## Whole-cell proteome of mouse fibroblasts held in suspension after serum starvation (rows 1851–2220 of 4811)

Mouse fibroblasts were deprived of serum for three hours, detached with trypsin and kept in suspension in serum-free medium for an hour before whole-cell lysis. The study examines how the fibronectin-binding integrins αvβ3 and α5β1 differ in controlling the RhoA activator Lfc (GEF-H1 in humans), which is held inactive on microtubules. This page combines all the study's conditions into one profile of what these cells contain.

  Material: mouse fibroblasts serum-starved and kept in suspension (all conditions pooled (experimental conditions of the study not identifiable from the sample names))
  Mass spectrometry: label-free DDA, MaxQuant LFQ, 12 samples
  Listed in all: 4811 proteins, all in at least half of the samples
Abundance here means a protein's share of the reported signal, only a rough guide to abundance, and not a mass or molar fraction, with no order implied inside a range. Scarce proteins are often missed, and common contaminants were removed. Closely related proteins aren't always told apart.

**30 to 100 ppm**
Gene	Protein
Aak1	AP2-associated protein kinase 1
Abcc1	Multidrug resistance-associated protein 1
Abhd14b	Putative protein-lysine deacylase ABHD14B
Abi1	Abl interactor 1
Acox1	Peroxisomal acyl-coenzyme A oxidase 1
Acp6	Lysophosphatidic acid phosphatase type 6
Actr1b	Beta-centractin
Adpgk	ADP-dependent glucokinase
Adprh	ADP-ribosylhydrolase ARH1
Akr7a2	Aflatoxin B1 aldehyde reductase member 2
Ampd2	AMP deaminase 2
Anapc5	Anaphase-promoting complex subunit 5
Ankle2	Ankyrin repeat and LEM domain-containing protein 2
Ap3m1	AP-3 complex subunit mu-1
Apip	Methylthioribulose-1-phosphate dehydratase
Arl1	ADP-ribosylation factor-like protein 1
Arpc5	Actin-related protein 2/3 complex subunit 5
Atp1b1	Sodium/potassium-transporting ATPase subunit beta-1
Atxn2	Ataxin-2
Bax	Apoptosis regulator BAX
Bckdha	2-oxoisovalerate dehydrogenase subunit alpha, mitochondrial
Bckdhb	2-oxoisovalerate dehydrogenase subunit beta, mitochondrial
Blvrb	Flavin reductase (NADPH)
Bpnt1	3'(2'),5'-bisphosphate nucleotidase 1
Bst2	Bone marrow stromal antigen 2
Bzw2	eIF5-mimic protein 1
Cadm1	Cell adhesion molecule 1
Camk2d	Calcium/calmodulin-dependent protein kinase type II subunit delta
Carhsp1	Calcium-regulated heat stable protein 1
Cbr3	Carbonyl reductase [NADPH] 3
Ccdc6	Coiled-coil domain-containing protein 6
Cd47	Leukocyte surface antigen CD47
Cda	Cytidine deaminase
Cdc40	Pre-mRNA-processing factor 17
Cdc73	Parafibromin
Cdkn2aip	CDKN2A-interacting protein
Cfl2	Cofilin-2
Chlsn	Cholesin
Chp1	Calcineurin B homologous protein 1
Cisd3	CDGSH iron-sulfur domain-containing protein 3, mitochondrial
Cks1b	Cyclin-dependent kinases regulatory subunit 1
Clasp1	CLIP-associating protein 1
Cmpk1	UMP-CMP kinase
Cmtr1	Cap-specific mRNA (nucleoside-2'-O-)-methyltransferase 1
Cndp2	Cytosolic non-specific dipeptidase
Cnot2	CCR4-NOT transcription complex subunit 2
Cpne3	Copine-3
Cpsf2	Cleavage and polyadenylation specificity factor subunit 2
Cpsf7	Cleavage and polyadenylation specificity factor subunit 7
Cpt1a	Carnitine O-palmitoyltransferase 1, liver isoform
Creld2	Protein disulfide isomerase Creld2
Cryab	Alpha-crystallin B chain
Csnk1a1	Casein kinase I isoform alpha
Ctc1	CST complex subunit CTC1
Cth	Cystathionine gamma-lyase
Ctps2	CTP synthase 2
Ctsa	Lysosomal protective protein
Cul1	Cullin-1
Cyb5b	Cytochrome b5 type B
Cybc1	Cytochrome b-245 chaperone 1
Cyp20a1	Cytochrome P450 20A1
Dab2	Disabled homolog 2
Dbt	Lipoamide acyltransferase component of branched-chain alpha-keto acid dehydrogenase complex, mitochondrial
Ddah1	N(G),N(G)-dimethylarginine dimethylaminohydrolase 1
Ddx24	ATP-dependent RNA helicase DDX24
Ddx51	ATP-dependent RNA helicase DDX51
Denr	Density-regulated protein
Dhx36	ATP-dependent DNA/RNA helicase DHX36
Dhx8	ATP-dependent RNA helicase DHX8
Dido1	Death-inducer obliterator 1
Dimt1	Dimethyladenosine transferase
Dlg1	Disks large homolog 1
Dnaaf5	Dynein axonemal assembly factor 5
Dnaja3	DnaJ homolog subfamily A member 3, mitochondrial
Dnajc9	DnaJ homolog subfamily C member 9
Dpf2	Zinc finger protein ubi-d4
Dpysl3	Dihydropyrimidinase-like 3
Dtx3l	E3 ubiquitin-protein ligase DTX3L
Dus3l	tRNA-dihydrouridine(47) synthase [NAD(P)(+)]-like
Dynlt1	Dynein light chain Tctex-type 1
Eif2b3	Translation initiation factor eIF2B subunit gamma
Eif4ebp1	Eukaryotic translation initiation factor 4E-binding protein 1
Elmo2	Engulfment and cell motility protein 2
Emc3	ER membrane protein complex subunit 3
Emc8	ER membrane protein complex subunit 8
Eml4	Echinoderm microtubule-associated protein-like 4
Eps15	Epidermal growth factor receptor substrate 15
Erap1	Endoplasmic reticulum aminopeptidase 1
Ergic1	Endoplasmic reticulum-Golgi intermediate compartment protein 1
Exosc2	Exosome complex component RRP4
Exosc3	Exosome complex component RRP40
Exosc6	Exosome complex component MTR3
Exosc7	Exosome complex exonuclease RRP42
Exosc8	Exosome complex component RRP43
Fam162a	Protein FAM162A
Fam98a	Protein FAM98A
Fbll1	RNA 2'-O-methyltransferase FBLL1
Fech	Ferrochelatase, mitochondrial
Fkbp5	Peptidyl-prolyl cis-trans isomerase FKBP5
Focad	Focadhesin
Fundc2	FUN14 domain-containing protein 2
Gapvd1	GTPase-activating protein and VPS9 domain-containing protein 1
Gemin4	Gem (Nuclear organelle) associated protein 4
Get4	Golgi to ER traffic protein 4 homolog
Gigyf2	GRB10-interacting GYF protein 2
Glipr2	Golgi-associated plant pathogenesis-related protein 1
Glrx5	Glutaredoxin-related protein 5, mitochondrial
Gns	N-acetylglucosamine-6-sulfatase
Golga3	Golgin A3
Golga5	Golgin subfamily A member 5
Grb10	Growth factor receptor-bound protein 10
Grb2	Growth factor receptor-bound protein 2
Grhpr	Glyoxylate reductase/hydroxypyruvate reductase
Gss	Glutathione synthetase
Gsta4	Glutathione S-transferase A4
Gstm2	Glutathione S-transferase Mu 2
Gtf2f1	General transcription factor IIF subunit 1
Gtf3c4	General transcription factor 3C polypeptide 4
Gvin1	Interferon-induced very large GTPase 1
H1f10	H1 histone family, member X
H6pd	GDH/6PGL endoplasmic bifunctional protein
Hagh	Hydroxyacylglutathione hydrolase, mitochondrial
Hccs	Holocytochrome c-type synthase
Hdac6	Protein deacetylase HDAC6
Hexim1	Protein HEXIM1
Hgh1	Protein HGH1 homolog
Hgs	Hepatocyte growth factor-regulated tyrosine kinase substrate
Hmgcs1	Hydroxymethylglutaryl-CoA synthase, cytoplasmic
Hspa13	Heat shock 70 kDa protein 13
Hspbp1	Hsp70-binding protein 1
Htra2	Serine protease HTRA2, mitochondrial
Idh1	Isocitrate dehydrogenase [NADP] cytoplasmic
Ifi35	Interferon-induced 35 kDa protein homolog
Igbp1	Immunoglobulin-binding protein 1
Ik	Protein Red
Ilvbl	2-hydroxyacyl-CoA lyase 2
Impa1	Inositol monophosphatase 1
Incenp	Inner centromere protein
Ints14	Integrator complex subunit 14
Ints4	Integrator complex subunit 4
Irf2bp2	Interferon regulatory factor 2-binding protein 2
Itga5	Integrin alpha-5
Kgd4	Alpha-ketoglutarate dehydrogenase component 4
Kif23	Kinesin-like protein KIF23
Kif2c	Kinesin-like protein KIF2C
Kifc1	Kinesin-like protein KIFC1
Kpna1	Importin subunit alpha-5
Lamp2	Lysosome-associated membrane glycoprotein 2
Lamtor1	Ragulator complex protein LAMTOR1
Lemd3	Inner nuclear membrane protein Man1
Lman2	Vesicular integral-membrane protein VIP36
Lmf2	Lipase maturation factor 2
Lnpep	Leucyl-cystinyl aminopeptidase
Lrrc40	Leucine-rich repeat-containing protein 40
LRWD1	Leucine-rich repeat and WD repeat-containing protein 1
Lsm14a	Protein LSM14 homolog A
Lsm7	U6 snRNA-associated Sm-like protein LSm7
Lss	Lanosterol synthase
Ly75	Lymphocyte antigen 75
M6pr	Cation-dependent mannose-6-phosphate receptor
Mcat	Malonyl-CoA-acyl carrier protein transacylase, mitochondrial
Mcfd2	Multiple coagulation factor deficiency protein 2 homolog
Mcts1	Malignant T-cell-amplified sequence 1
Memo1	Protein MEMO1
Mepce	7SK snRNA methylphosphate capping enzyme
Mfap1b/Mfap1a	Microfibrillar-associated protein 1B
Mff	Mitochondrial fission factor
Mix23	Protein MIX23
Mlec	Malectin
Mrpl1	Large ribosomal subunit protein uL1m
Mrpl13	Large ribosomal subunit protein uL13m
Mrpl15	Large ribosomal subunit protein uL15m
Mrpl2	Large ribosomal subunit protein uL2m
Mrpl23	Large ribosomal subunit protein uL23m
Mrpl4	Large ribosomal subunit protein uL4m
Mrpl49	Large ribosomal subunit protein mL49
Mrps15	Small ribosomal subunit protein uS15m
Mrps2	Small ribosomal subunit protein uS2m
Mrps25	Small ribosomal subunit protein mS25
Mrps31	Small ribosomal subunit protein mS31
Mrps9	Small ribosomal subunit protein uS9m
Mrrf	Ribosome-recycling factor, mitochondrial
Msto1	Protein misato homolog 1
Mtarc2	Mitochondrial amidoxime reducing component 2
Mtatp8	ATP synthase F(0) complex subunit 8
Mtor	Serine/threonine-protein kinase mTOR
Naprt	Nicotinate phosphoribosyltransferase
Ncapd3	Condensin-2 complex subunit D3
Ndufa2	NADH dehydrogenase [ubiquinone] 1 alpha subcomplex subunit 2
Ndufa7	NADH dehydrogenase [ubiquinone] 1 alpha subcomplex subunit 7
Ndufaf2	NADH dehydrogenase [ubiquinone] 1 alpha subcomplex assembly factor 2
Ndufb3	NADH dehydrogenase [ubiquinone] 1 beta subcomplex subunit 3
Ndufb4	NADH dehydrogenase [ubiquinone] 1 beta subcomplex subunit 4
Ndufb7	NADH dehydrogenase [ubiquinone] 1 beta subcomplex subunit 7
Ndufs4	NADH dehydrogenase [ubiquinone] iron-sulfur protein 4, mitochondrial
Ndufs5	NADH dehydrogenase [ubiquinone] iron-sulfur protein 5
Ndufs8	NADH dehydrogenase [ubiquinone] iron-sulfur protein 8, mitochondrial
Nelfa	Negative elongation factor A
Nip7	60S ribosome subunit biogenesis protein NIP7 homolog
Nipsnap1	Protein NipSnap homolog 1
Nol7	U3 small nucleolar RNA-associated protein NOL7
Nop16	Nucleolar protein 16
Nt5c	5'(3')-deoxyribonucleotidase, cytosolic type
Nt5dc2	5'-nucleotidase domain containing 2
Nub1	NEDD8 ultimate buster 1
Nudt5	ADP-sugar pyrophosphatase
Nup54	Nuclear pore complex protein Nup54
Ostf1	Osteoclast-stimulating factor 1
Otud4	OTU domain-containing protein 4
P10404	MLV-related proviral Env polyprotein
Paf1	RNA polymerase II-associated factor 1 homolog
Pakap	Paralemmin A kinase anchor protein
Parp9	Protein mono-ADP-ribosyltransferase PARP9
Paxbp1	PAX3- and PAX7-binding protein 1
Pcm1	Pericentriolar material 1 protein
Pcnp	PEST proteolytic signal-containing nuclear protein
Pcyox1	Prenylcysteine oxidase 1
Pdcl3	Phosducin-like protein 3
Pdia5	Protein disulfide-isomerase A5
Pdk3	[Pyruvate dehydrogenase (acetyl-transferring)] kinase isozyme 3, mitochondrial
Pea15	Astrocytic phosphoprotein PEA-15
Pef1	Peflin
Pfdn1	Prefoldin subunit 1
Pfdn6	Prefoldin subunit 6
Pih1d1	PIH1 domain-containing protein 1
Pik3c2a	Phosphatidylinositol 4-phosphate 3-kinase C2 domain-containing subunit alpha
Pin4	Peptidyl-prolyl cis-trans isomerase NIMA-interacting 4
Plod1	Procollagen-lysine,2-oxoglutarate 5-dioxygenase 1
Plp2	Proteolipid protein 2
Plpbp	Pyridoxal phosphate homeostasis protein
Pogz	Pogo transposable element with ZNF domain
Poldip2	Polymerase delta-interacting protein 2
Pole3	DNA polymerase epsilon subunit 3
Polr2d	DNA-directed RNA polymerase II subunit RPB4
Ppan	Suppressor of SWI4 1 homolog
Ppif	Peptidyl-prolyl cis-trans isomerase F, mitochondrial
Ppig	Peptidyl-prolyl cis-trans isomerase G
Ppp1r18	Phostensin
Ppp4c	Serine/threonine-protein phosphatase 4 catalytic subunit
Ppp4r2	Serine/threonine-protein phosphatase 4 regulatory subunit 2
Ppwd1	Peptidylprolyl isomerase domain and WD repeat-containing protein 1
Pqbp1	Polyglutamine-binding protein 1
Praf2	PRA1 family protein 2
Preb	Guanine nucleotide-exchange factor SEC12
Prepl	Prolyl endopeptidase-like
Prkab1	5'-AMP-activated protein kinase subunit beta-1
Prkag1	5'-AMP-activated protein kinase subunit gamma-1
Prkar2b	cAMP-dependent protein kinase type II-beta regulatory subunit
Prpf38a	Pre-mRNA-splicing factor 38A
Prpf38b	Pre-mRNA-splicing factor 38B
Psmb8	Proteasome subunit beta type-8
Psmd9	26S proteasome non-ATPase regulatory subunit 9
Psmg1	Proteasome assembly chaperone 1
Ptgs1	Prostaglandin G/H synthase 1
Ptk2	Focal adhesion kinase 1
Ptms	Parathymosin
Pum1	Pumilio homolog 1
Pus7	Pseudouridylate synthase 7 homolog
Pwp1	Periodic tryptophan protein 1 homolog
Pwp2	Periodic tryptophan protein 2 homolog
Qdpr	Dihydropteridine reductase
Rab11fip5	Rab11 family-interacting protein 5
Rab34	Ras-related protein Rab-34
Rad21	Double-strand-break repair protein rad21 homolog
Rbbp5	Retinoblastoma-binding protein 5
Rbm19	Probable RNA-binding protein 19
Rbm22	Pre-mRNA-splicing factor RBM22
Rbm6	RNA binding motif protein 6
Rbpj	Recombining binding protein suppressor of hairless
Rbx1	E3 ubiquitin-protein ligase RBX1
Rela	Transcription factor p65
Rer1	Protein RER1
Rhog	Rho-related GTP-binding protein RhoG
Rida	2-iminobutanoate/2-iminopropanoate deaminase
Rigi	Antiviral innate immune response receptor RIG-I
Rmdn3	Regulator of microtubule dynamics protein 3
Rnf2	E3 ubiquitin-protein ligase RING2
Rnpep	Aminopeptidase B
RO60	RNA-binding protein Ro60
Rrp7a	Ribosomal RNA-processing protein 7 homolog A
Rtf1	RNA polymerase-associated protein RTF1 homolog
S100a1	Protein S100-A1
S100a13	Protein S100-A13
Safb2	Scaffold attachment factor B2
Scaf4	SR-related and CTD-associated factor 4
Scaf8	SR-related and CTD-associated factor 8
Scarb2	Lysosome membrane protein 2
Scyl1	N-terminal kinase-like protein
Sh3bgrl3	SH3 domain-binding glutamic acid-rich-like protein 3
Sh3kbp1	SH3 domain-containing kinase-binding protein 1
Slc1a5	Neutral amino acid transporter B(0)
Slc25a13	Electrogenic aspartate/glutamate antiporter SLC25A13, mitochondrial
Slirp	SRA stem-loop-interacting RNA-binding protein, mitochondrial
Slx9	Ribosome biogenesis protein SLX9 homolog
Smarcd2	SWI/SNF-related matrix-associated actin-dependent regulator of chromatin subfamily D member 2
Smndc1	Survival of motor neuron-related-splicing factor 30
Sntb2	Beta-2-syntrophin
Snx6	Sorting nexin-6
Sod1	Superoxide dismutase [Cu-Zn]
Sparc	SPARC
Spats2	Spermatogenesis-associated serine-rich protein 2
Spcs2	Signal peptidase complex subunit 2
Srbd1	S1 RNA-binding domain-containing protein 1
Src	Proto-oncogene tyrosine-protein kinase Src
Sri	Sorcin
Stk24	Serine/threonine-protein kinase 24
Surf6	Surfeit locus protein 6
Taf15	TAF15 RNA polymerase II, TATA box binding protein (TBP)-associated factor
Tamm41	Phosphatidate cytidylyltransferase, mitochondrial
Tars2	Threonine--tRNA ligase, mitochondrial
Tbcb	Tubulin-folding cofactor B
Tbl2	Transducin beta-like protein 2
Tbrg4	FAST kinase domain-containing protein 4
Tfam	Transcription factor A, mitochondrial
Tgm2	Protein-glutamine gamma-glutamyltransferase 2
Thoc3	THO complex subunit 3
Thoc5	THO complex subunit 5 homolog
Timm8b	Mitochondrial import inner membrane translocase subunit Tim8 B
Tiprl	TIP41-like protein
Tjp2	Tight junction protein 2
Tmco1	Calcium load-activated calcium channel
Tmem209	Transmembrane protein 209
Tmtc3	Protein O-mannosyl-transferase TMTC3
Tomm5	Mitochondrial import receptor subunit TOM5 homolog
Tpd52	Tumor protein D52
Trim32	E3 ubiquitin-protein ligase TRIM32
Trir	Telomerase RNA component interacting RNase
Trmt1	tRNA (guanine(26)-N(2))-dimethyltransferase
Trmt112	Multifunctional methyltransferase subunit TRM112-like protein
Trmt2a	tRNA (uracil-5-)-methyltransferase homolog A
Tst	Thiosulfate sulfurtransferase
Ttc27	Tetratricopeptide repeat protein 27
Txlna	Alpha-taxilin
Txn2	Thioredoxin, mitochondrial
Txndc17	Thioredoxin domain-containing protein 17
Ube2c	Ubiquitin-conjugating enzyme E2 C
Ubfd1	Ubiquitin domain-containing protein UBFD1
Ubl4a	Ubiquitin-like protein 4A
Ubr5	E3 ubiquitin-protein ligase UBR5
Ubxn4	UBX domain-containing protein 4
Ubxn6	UBX domain-containing protein 6
Ubxn7	UBX domain-containing protein 7
Uchl1	Ubiquitin carboxyl-terminal hydrolase isozyme L1
Ufm1	Ubiquitin-fold modifier 1
Ugp2	UTP--glucose-1-phosphate uridylyltransferase
Unc45a	Protein unc-45 homolog A
Usp47	Ubiquitin carboxyl-terminal hydrolase 47
Vasp	Vasodilator-stimulated phosphoprotein
Vcpip1	Deubiquitinating protein VCPIP1
Virma	Protein virilizer homolog
Vps28	Vacuolar protein sorting-associated protein 28 homolog
Vrk1	Serine/threonine-protein kinase VRK1
Wapl	Wings apart-like protein homolog
Washc5	WASH complex subunit 5
Wdhd1	WD repeat and HMG-box DNA-binding protein 1
Wdr5	WD repeat-containing protein 5
Wdr6	tRNA (34-2'-O)-methyltransferase regulator WDR6
Wdr74	WD repeat-containing protein 74
Wdr82	WD repeat-containing protein 82
Xrcc1	DNA repair protein XRCC1
Xrcc5	X-ray repair cross-complementing protein 5
Yme1l1	ATP-dependent zinc metalloprotease YME1L1
Zc3h11a	Zinc finger CCCH domain-containing protein 11A
Zc3h15	Zinc finger CCCH domain-containing protein 15
Zc3h4	Zinc finger CCCH domain-containing protein 4
Zcchc8	Zinc finger CCHC domain-containing protein 8
Zmynd8	Zinc finger, MYND-type containing 8
Znf638	Zinc finger protein 638
Zpr1	Zinc finger protein ZPR1
Zw10	Centromere/kinetochore protein zw10 homolog